## AKTIP – AKT-interacting protein, Sus scrofa

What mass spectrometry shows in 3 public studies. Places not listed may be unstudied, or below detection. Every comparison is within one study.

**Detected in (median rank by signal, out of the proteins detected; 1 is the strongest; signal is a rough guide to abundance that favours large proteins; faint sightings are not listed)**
- pancreatic ductal organoids  #4100 of 8300 (1 study)
- lung  #4300 of 6100 (1 study)
- anterior pituitary cells  #4500 of 6400 (1 study)